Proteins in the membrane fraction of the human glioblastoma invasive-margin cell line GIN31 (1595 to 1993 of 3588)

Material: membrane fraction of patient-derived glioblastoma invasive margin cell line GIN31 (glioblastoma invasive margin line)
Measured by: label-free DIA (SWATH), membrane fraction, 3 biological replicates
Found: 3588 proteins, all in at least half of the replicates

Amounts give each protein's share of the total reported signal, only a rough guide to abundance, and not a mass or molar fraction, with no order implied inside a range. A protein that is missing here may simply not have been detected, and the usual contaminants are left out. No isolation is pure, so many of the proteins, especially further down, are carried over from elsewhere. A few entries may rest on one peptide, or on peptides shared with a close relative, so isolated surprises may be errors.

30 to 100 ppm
gene	description
ABCC1	Multidrug resistance-associated protein 1
ABCF1	ATP-binding cassette sub-family F member 1
ABHD11	sn-1-specific diacylglycerol lipase ABHD11
ACACA	Acetyl-CoA carboxylase 1
ACADSB	Short/branched chain specific acyl-CoA dehydrogenase, mitochondrial
ACBD5	Acyl-CoA-binding domain-containing protein 5
ACOT8	Acyl-coenzyme A thioesterase 8
ACOX1	Peroxisomal acyl-coenzyme A oxidase 1
ADAM10	Disintegrin and metalloproteinase domain-containing protein 10
ADSL	Adenylosuccinate lyase
AGO2	Protein argonaute-2
AGPAT1	1-acyl-sn-glycerol-3-phosphate acyltransferase alpha
AIMP2	Aminoacyl tRNA synthase complex-interacting multifunctional protein 2
ALDH1L2	Mitochondrial 10-formyltetrahydrofolate dehydrogenase
ALG10/ALG10B	Dol-P-Glc:Glc(2)Man(9)GlcNAc(2)-PP-Dol alpha-1,2-glucosyltransferase
ALG5	Dolichyl-phosphate beta-glucosyltransferase
ANKLE2	Ankyrin repeat and LEM domain-containing protein 2
ANP32A	Acidic leucine-rich nuclear phosphoprotein 32 family member A
AP3D1	AP-3 complex subunit delta-1
APH1A	Gamma-secretase subunit APH-1A
APLP2	Amyloid beta precursor like protein 2
APOE	Apolipoprotein E
APOO	MICOS complex subunit MIC26
ARCN1	Coatomer subunit delta
ARMC10	Armadillo repeat-containing protein 10
ARMCX1	Armadillo repeat-containing X-linked protein 1
ARMCX2	Armadillo repeat-containing X-linked protein 2
ARPC5L	Actin-related protein 2/3 complex subunit 5-like protein
ASPSCR1	Tether containing UBX domain for GLUT4
ATIC	Bifunctional purine biosynthesis protein ATIC
ATL2	Atlastin-2
ATP6V1C1	V-type proton ATPase subunit C 1
ATP6V1G1	V-type proton ATPase subunit G 1
ATXN2L	Ataxin-2-like protein
BACE2	Beta-secretase 2
BAG6	Large proline-rich protein BAG6
BAX	Apoptosis regulator BAX
BCKDHB	2-oxoisovalerate dehydrogenase subunit beta, mitochondrial
BDH1	D-beta-hydroxybutyrate dehydrogenase, mitochondrial
BLVRB	Flavin reductase (NADPH)
C1GALT1	Glycoprotein-N-acetylgalactosamine 3-beta-galactosyltransferase 1
CADM1	Cell adhesion molecule 1
CANT1	Soluble calcium-activated nucleotidase 1
CAPG	Macrophage-capping protein
CC2D1A	Coiled-coil and C2 domain-containing protein 1A
CCDC124	Coiled-coil domain-containing protein 124
CD274	Programmed cell death 1 ligand 1
CD2AP	CD2-associated protein
CD58	Lymphocyte function-associated antigen 3
CDC42EP1	Cdc42 effector protein 1
CDH13	Cadherin-13
CDS2	Phosphatidate cytidylyltransferase 2
CDV3	Protein CDV3 homolog
CENPF	Centromere protein F
CHMP3	Charged multivesicular body protein 3
CHORDC1	Cysteine and histidine-rich domain-containing protein 1
CHST14	Carbohydrate sulfotransferase 14
CISD1	CDGSH iron-sulfur domain-containing protein 1
CIT	Citron Rho-interacting kinase
CLMP	CXADR-like membrane protein
CLNS1A	Methylosome subunit pICln
CLPP	ATP-dependent Clp protease proteolytic subunit, mitochondrial
CMTM6	CKLF-like MARVEL transmembrane domain-containing protein 6
CNPY4	Protein canopy homolog 4
CNRIP1	CB1 cannabinoid receptor-interacting protein 1
COL11A1	Collagen alpha-1(XI) chain
COL5A2	Collagen alpha-2(V) chain
COL8A1	Collagen alpha-1(VIII) chain
COPG2	Coatomer subunit gamma-2
CORO1B	Coronin-1B
CORO7	Coronin-7
COX7A2	Cytochrome c oxidase subunit 7A2, mitochondrial
COX7A2L	Cytochrome c oxidase subunit 7A2-like, mitochondrial
CPNE2	Copine-2
CRIM1	Cysteine-rich motor neuron 1 protein
CSNK1A1	Casein kinase I isoform alpha
CSNK1G3	Casein kinase I isoform gamma-3
CST3	Cystatin-C
CTPS1	CTP synthase 1
CUL4B	Cullin-4B
CXADR	Coxsackievirus and adenovirus receptor
DAP3	Small ribosomal subunit protein mS29
DARS2	Aspartate--tRNA ligase, mitochondrial
DBNL	Drebrin-like protein
DCLK1	Serine/threonine-protein kinase DCLK1
DCTN1	Dynactin subunit 1
DDAH2	Putative hydrolase DDAH2
DDB1	DNA damage-binding protein 1
DDR2	Discoidin domain-containing receptor 2
DDRGK1	DDRGK domain-containing protein 1
DDT	D-dopachrome decarboxylase
DDX18	ATP-dependent RNA helicase DDX18
DFFA	DNA fragmentation factor subunit alpha
DIAPH3	Protein diaphanous homolog 3
DNAJC10	DnaJ homolog subfamily C member 10
DNAJC11	DnaJ homolog subfamily C member 11
DNAJC8	DnaJ homolog subfamily C member 8
DPP9	Dipeptidyl peptidase 9
DUT	Deoxyuridine 5'-triphosphate nucleotidohydrolase, mitochondrial
DYNC1LI1	Cytoplasmic dynein 1 light intermediate chain 1
DYNLL1	Dynein light chain 1, cytoplasmic
ECPAS	Proteasome adapter and scaffold protein ECM29
EFHD2	EF-hand domain-containing protein D2
EIF2AK2	Interferon-induced, double-stranded RNA-activated protein kinase
EIF3H	Eukaryotic translation initiation factor 3 subunit H
EIF3K	Eukaryotic translation initiation factor 3 subunit K
EIF3L	Eukaryotic translation initiation factor 3 subunit L
EIF3M	Eukaryotic translation initiation factor 3 subunit M
EIF5B	Eukaryotic translation initiation factor 5B
ELOB	Elongin-B
ELOC	Elongin-C
EMC3	ER membrane protein complex subunit 3
EMC8	ER membrane protein complex subunit 8
EPB41L1	Band 4.1-like protein 1
EPS15L1	Epidermal growth factor receptor substrate 15-like 1
EPS8	Epidermal growth factor receptor kinase substrate 8
ERAP2	Endoplasmic reticulum aminopeptidase 2
ERI3	ERI1 exoribonuclease 3
ERLEC1	Endoplasmic reticulum lectin 1
ETF1	Eukaryotic peptide chain release factor subunit 1
EXOC4	Exocyst complex component 4
FAM120A	Constitutive coactivator of PPAR-gamma-like protein 1
FBL	rRNA 2'-O-methyltransferase fibrillarin
FERMT2	Fermitin family homolog 2
FHL1	Four and a half LIM domains protein 1
FKBP7	Peptidyl-prolyl cis-trans isomerase FKBP7
FTH1	Ferritin heavy chain
FTL	Ferritin light chain
FUNDC2	FUN14 domain-containing protein 2
GCSH	Glycine cleavage system H protein, mitochondrial
GDI1	Rab GDP dissociation inhibitor alpha
GFPT1	Glutamine--fructose-6-phosphate aminotransferase [isomerizing] 1
GIPC1	PDZ domain-containing protein GIPC1
GIT2	ARF GTPase-activating protein GIT2
GM2A	Ganglioside GM2 activator
GMPS	GMP synthase [glutamine-hydrolyzing]
GNA12	Guanine nucleotide-binding protein subunit alpha-12
GNAI1	Guanine nucleotide-binding protein G(i) subunit alpha-1
GNG12	Guanine nucleotide-binding protein G(I)/G(S)/G(O) subunit gamma-12
GOLIM4	Golgi integral membrane protein 4
GRPEL1	GrpE protein homolog 1, mitochondrial
GSK3A	Glycogen synthase kinase-3 alpha
GSN	Gelsolin
GSPT1	Eukaryotic peptide chain release factor GTP-binding subunit ERF3A
GYS1	Glycogen [starch] synthase, muscle
H6PD	GDH/6PGL endoplasmic bifunctional protein
HAGH	Hydroxyacylglutathione hydrolase, mitochondrial
HDGF	Hepatoma-derived growth factor
HEG1	Protein HEG homolog 1
HGSNAT	Heparan-alpha-glucosaminide N-acetyltransferase
HNRNPA0	Heterogeneous nuclear ribonucleoprotein A0
HNRNPH2	Heterogeneous nuclear ribonucleoprotein H2
IDH3G	Isocitrate dehydrogenase [NAD] subunit gamma, mitochondrial
IGF1R	Insulin-like growth factor 1 receptor
IMPA1	Inositol monophosphatase 1
INF2	Inverted formin-2
IST1	IST1 homolog
ITCH	E3 ubiquitin-protein ligase Itchy homolog
ITGA11	Integrin alpha-11
ITPR3	Inositol 1,4,5-trisphosphate-gated calcium channel ITPR3
JAGN1	Protein jagunal homolog 1
KIDINS220	Kinase D-interacting substrate of 220 kDa
KIRREL1	Kin of IRRE-like protein 1
KLC1	Kinesin light chain 1
KPNA3	Importin subunit alpha-4
KPNA4	Importin subunit alpha-3
KPNA6	Importin subunit alpha-7
LIPA	Lysosomal acid lipase/cholesteryl ester hydrolase
LMBRD1	Lysosomal cobalamin transport escort protein LMBD1
LSG1	Large subunit GTPase 1 homolog
LSM12	Protein LSM12
LUC7L2	Putative RNA-binding protein Luc7-like 2
LUZP1	Leucine zipper protein 1
MAGED2	Melanoma-associated antigen D2
MAN1B1	Endoplasmic reticulum mannosyl-oligosaccharide 1,2-alpha-mannosidase
MAN2A1	Alpha-mannosidase 2
MAP2K3	Dual specificity mitogen-activated protein kinase kinase 3
MAP7D3	MAP7 domain-containing protein 3
MAPK3	Mitogen-activated protein kinase 3
MARK2	Serine/threonine-protein kinase MARK2
MAT2A	S-adenosylmethionine synthase isoform type-2
MAVS	Mitochondrial antiviral-signaling protein
MCTS1	Malignant T-cell-amplified sequence 1
MEAK7	MTOR-associated protein MEAK7
MESD	LRP chaperone MESD
METAP1	Methionine aminopeptidase 1
METAP2	Methionine aminopeptidase 2
MICOS10	MICOS complex subunit MIC10
MICOS13	MICOS complex subunit MIC13
MICU1	Calcium uptake protein 1, mitochondrial
MPDZ	Multiple PDZ domain protein
MPST	3-mercaptopyruvate sulfurtransferase
MPZL1	Myelin protein zero-like protein 1
MRPL13	Large ribosomal subunit protein uL13m
MRPL18	Large ribosomal subunit protein uL18m
MRPL19	Large ribosomal subunit protein bL19m
MRPL2	Large ribosomal subunit protein uL2m
MRPL21	Large ribosomal subunit protein bL21m
MRPL24	Large ribosomal subunit protein uL24m
MRPL4	Large ribosomal subunit protein uL4m
MRPL44	Large ribosomal subunit protein mL44
MRPL45	Large ribosomal subunit protein mL45
MRPS16	Small ribosomal subunit protein bS16m
MRPS2	Small ribosomal subunit protein uS2m
MRPS22	Small ribosomal subunit protein mS22
MRPS25	Small ribosomal subunit protein mS25
MRPS26	Small ribosomal subunit protein mS26
MRPS31	Small ribosomal subunit protein mS31
MRPS7	Small ribosomal subunit protein uS7m
MT-ND1	NADH-ubiquinone oxidoreductase chain 1
MTX2	Metaxin-2
MYEF2	Myelin expression factor 2
NAA15	N-alpha-acetyltransferase 15, NatA auxiliary subunit
NAA25	N-alpha-acetyltransferase 25, NatB auxiliary subunit
NAA50	N-alpha-acetyltransferase 50
NASP	Nuclear autoantigenic sperm protein
NBAS	NBAS subunit of NRZ tethering complex
NDUFAF2	NADH dehydrogenase [ubiquinone] 1 alpha subcomplex assembly factor 2
NDUFAF4	NADH dehydrogenase [ubiquinone] 1 alpha subcomplex assembly factor 4
NDUFB11	NADH dehydrogenase [ubiquinone] 1 beta subcomplex subunit 11, mitochondrial
NDUFS5	NADH dehydrogenase [ubiquinone] iron-sulfur protein 5
NDUFS6	NADH dehydrogenase [ubiquinone] iron-sulfur protein 6, mitochondrial
NDUFV3	NADH dehydrogenase [ubiquinone] flavoprotein 3, mitochondrial
NEGR1	Neuronal growth regulator 1
NF2	Merlin
NFIX	Nuclear factor 1 X-type
NFS1	Cysteine desulfurase
NRP1	Neuropilin-1
NSUN2	RNA cytosine C(5)-methyltransferase NSUN2
NUDT19	Acyl-coenzyme A diphosphatase NUDT19
OCRL	Inositol polyphosphate 5-phosphatase OCRL
OPA3	Optic atrophy 3 protein
OSBP	Oxysterol-binding protein 1
OXA1L	Mitochondrial inner membrane protein OXA1L
P3H4	Endoplasmic reticulum protein SC65
PAFAH1B2	Platelet-activating factor acetylhydrolase IB subunit alpha2
PAIP1	Polyadenylate-binding protein-interacting protein 1
PAK2	Serine/threonine-protein kinase PAK 2
PCCA	Propionyl-CoA carboxylase alpha chain, mitochondrial
PDCD10	Programmed cell death protein 10
PEF1	Peflin
PFDN2	Prefoldin subunit 2
PFKL	ATP-dependent 6-phosphofructokinase, liver type
PFN2	Profilin-2
PGD	6-phosphogluconate dehydrogenase, decarboxylating
PGM3	Phosphoacetylglucosamine mutase
PIN1	Peptidyl-prolyl cis-trans isomerase NIMA-interacting 1
PIN4	Peptidyl-prolyl cis-trans isomerase NIMA-interacting 4
PITPNB	Phosphatidylinositol transfer protein beta isoform
PLCB4	1-phosphatidylinositol 4,5-bisphosphate phosphodiesterase beta-4
PLPP3	Phospholipid phosphatase 3
PNPT1	Polyribonucleotide nucleotidyltransferase 1, mitochondrial
POLDIP2	Polymerase delta-interacting protein 2
PPA2	Inorganic pyrophosphatase 2, mitochondrial
PPIE	Peptidyl-prolyl cis-trans isomerase E
PPP3CA	Protein phosphatase 3 catalytic subunit alpha
PRPF19	Pre-mRNA-processing factor 19
PSAP	Prosaposin
PSMA5	Proteasome subunit alpha type-5
PSMB3	Proteasome subunit beta type-3
PSMB4	Proteasome subunit beta type-4
PSMB5	Proteasome subunit beta type-5
PSMB7	Proteasome subunit beta type-7
PSMC4	26S proteasome regulatory subunit 6B
PSMD12	26S proteasome non-ATPase regulatory subunit 12
PSMD13	26S proteasome non-ATPase regulatory subunit 13
PSMD3	26S proteasome non-ATPase regulatory subunit 3
PSMD4	26S proteasome non-ATPase regulatory subunit 4
PSME2	Proteasome activator complex subunit 2
PTGES2	Prostaglandin E synthase 2
PTPN11	Tyrosine-protein phosphatase non-receptor type 11
PTPRK	Receptor-type tyrosine-protein phosphatase kappa
PTPRS	Receptor-type tyrosine-protein phosphatase S
PTRH2	Peptidyl-tRNA hydrolase 2, mitochondrial
PUM1	Pumilio homolog 1
PURB	Transcriptional regulator protein Pur-beta
PXDN	Peroxidasin homolog
QKI	KH domain-containing RNA-binding protein QKI
RAB12	Ras-related protein Rab-12
RAB27B	Ras-related protein Rab-27B
RAB29	Ras-related protein Rab-7L1
RABL3	Rab-like protein 3
RAD23A	UV excision repair protein RAD23 homolog A
RALB	Ras-related protein Ral-B
RALY	RNA-binding protein Raly
RASA3	Ras GTPase-activating protein 3
RBM14	RNA-binding protein 14
RDH14	Retinol dehydrogenase 14
RETSAT	All-trans-retinol 13,14-reductase
RFTN1	Raftlin
RHOBTB3	Rho-related BTB domain-containing protein 3
ROBO1	Roundabout homolog 1
RPS27L	Ribosomal protein eS27-like
RPS6KA3	Ribosomal protein S6 kinase alpha-3
RRAGA	Ras-related GTP-binding protein A
RSL1D1	Ribosomal L1 domain-containing protein 1
RUSF1	RUS family member 1
RUVBL2	RuvB-like 2
S100A16	Protein S100-A16
SAE1	SUMO-activating enzyme subunit 1
SCARF2	Scavenger receptor class F member 2
SDF2L1	Stromal cell-derived factor 2-like protein 1
SEC13	Protein SEC13 homolog
SEC22A	Vesicle-trafficking protein SEC22a
SEC24C	Protein transport protein Sec24C
SELENOF	Selenoprotein F
SERPINE2	Glia-derived nexin
SFXN3	Sideroflexin-3
SGCB	Beta-sarcoglycan
SGSH	N-sulphoglucosamine sulphohydrolase
SGTA	Small glutamine-rich tetratricopeptide repeat-containing protein alpha
SIPA1	Signal-induced proliferation-associated protein 1
SKIC2	Superkiller complex protein 2
SLC17A5	Sialin
SLC1A4	Neutral amino acid transporter A
SLC27A4	Long-chain fatty acid transport protein 4
SLC37A2	Glucose-6-phosphate exchanger SLC37A2
SLC38A1	Sodium-coupled neutral amino acid symporter 1
SLC39A3	Zinc transporter ZIP3
SMAD3	Mothers against decapentaplegic homolog 3
SMPD1	Sphingomyelin phosphodiesterase
SMURF1	E3 ubiquitin-protein ligase SMURF1
SMURF2	E3 ubiquitin-protein ligase SMURF2
SNAP29	Synaptosomal-associated protein 29
SNX1	Sorting nexin-1
SNX17	Sorting nexin-17
SNX2	Sorting nexin-2
SNX5	Sorting nexin-5
SNX6	Sorting nexin-6
SORD	Sorbitol dehydrogenase
SPAG9	C-Jun-amino-terminal kinase-interacting protein 4
SPATS2L	SPATS2-like protein
SRP54	Signal recognition particle subunit SRP54
SSB	Lupus La protein
STIM1	Stromal interaction molecule 1
STING1	Stimulator of interferon genes protein
SUGT1	Protein SGT1 homolog
SUMF2	Inactive C-alpha-formylglycine-generating enzyme 2
SWAP70	Switch-associated protein 70
TFAM	Transcription factor A, mitochondrial
TGFB1I1	Transforming growth factor beta-1-induced transcript 1 protein
TGM2	Protein-glutamine gamma-glutamyltransferase 2
TIAL1	Nucleolysin TIAR
TMEM126A	Transmembrane protein 126A
TMEM165	Putative divalent cation/proton antiporter TMEM165
TMEM168	Transmembrane protein 168
TMEM192	Transmembrane protein 192
TMEM263	Transmembrane protein 263
TMEM38B	Trimeric intracellular cation channel type B
TMEM70	Transmembrane protein 70, mitochondrial
TMEM97	Sigma intracellular receptor 2
TMPO	Lamina-associated polypeptide 2, isoform alpha
TMT1B	Thiol S-methyltransferase TMT1B
TNFRSF12A	Tumor necrosis factor receptor superfamily member 12A
TOMM34	Mitochondrial import receptor subunit TOM34
TOP2A	DNA topoisomerase 2-alpha
TOP2B	DNA topoisomerase 2-beta
TOR1B	Torsin-1B
TOR2A	Torsin-2A
TRIP12	E3 ubiquitin-protein ligase TRIP12
TRIP6	Thyroid receptor-interacting protein 6
TRMT10C	tRNA methyltransferase 10 homolog C
TST	Thiosulfate sulfurtransferase
TWF2	Twinfilin-2
TXLNG	Gamma-taxilin
TXNL1	Thioredoxin-like protein 1
TXNRD2	Thioredoxin reductase 2, mitochondrial
UACA	Uveal autoantigen with coiled-coil domains and ankyrin repeats
UBA6	Ubiquitin-like modifier-activating enzyme 6
UBFD1	Ubiquitin domain-containing protein UBFD1
UBXN4	UBX domain-containing protein 4
UFC1	Ubiquitin-fold modifier-conjugating enzyme 1
UFM1	Ubiquitin-fold modifier 1
UGCG	Ceramide glucosyltransferase
UGDH	UDP-glucose 6-dehydrogenase
UGP2	UTP--glucose-1-phosphate uridylyltransferase
UNC45A	Protein unc-45 homolog A
UQCR11	Cytochrome b-c1 complex subunit 10
USE1	Vesicle transport protein USE1
USO1	General vesicular transport factor p115
USP14	Ubiquitin carboxyl-terminal hydrolase 14
USP5	Ubiquitin carboxyl-terminal hydrolase 5
VARS1	Valine--tRNA ligase
VPS28	Vacuolar protein sorting-associated protein 28 homolog
VPS45	Vacuolar protein sorting-associated protein 45
VPS4A	Vacuolar protein sorting-associated protein 4A
WBP2	WW domain-binding protein 2
WFS1	Wolframin
WIPI2	WD repeat domain phosphoinositide-interacting protein 2
WLS	Protein wntless homolog
WNT5A	Protein Wnt-5a
WNT5B	Protein Wnt-5b
XRN2	5'-3' exoribonuclease 2
YIF1A	Protein YIF1A
YIF1B	Protein YIF1B
YIPF4	Protein YIPF4
YTHDF3	YTH domain-containing family protein 3
ZC3H15	Zinc finger CCCH domain-containing protein 15
ZNF706	Zinc finger protein 706